# DPP7 (DPP7 protein) in Bos taurus

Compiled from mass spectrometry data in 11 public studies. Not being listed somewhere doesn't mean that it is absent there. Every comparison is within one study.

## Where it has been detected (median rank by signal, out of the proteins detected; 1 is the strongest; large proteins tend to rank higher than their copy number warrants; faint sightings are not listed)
vitreous humor | no. 230 of 1200 (1 study)
sperm | no. 350 of 1700 (3 studies, 290 to 630)
myoblasts | no. 770 of 4800 (1 study)
granulosa cells | no. 1000 of 4100 (1 study)
testis | no. 1800 of 4400 (1 study)
kidney | no. 2000 of 5200 (1 study)
submandibular gland | no. 2000 of 3100 (1 study)
anterior pituitary | no. 2200 of 3800 (1 study)

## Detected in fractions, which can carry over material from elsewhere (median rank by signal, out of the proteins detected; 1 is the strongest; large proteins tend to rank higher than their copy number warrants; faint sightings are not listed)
seminal plasma, extracellular vesicles | no. 470 of 1800 (1 study)

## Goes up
estrous cycle day 8-12 vs day 5-7 [corpus luteum of German Fleckvieh dairy cows]: 4.4x (n=8)
estrous cycle day >18 vs day 13-17 (regression) [corpus luteum of German Fleckvieh dairy cows]: 4.1x (n=8)
conventional differentiation medium vs undifferentiated myoblasts in myoblast medium [primary bovine myoblast lines derived from skeletal muscle and expanded in culture]: 3.1x (n=2)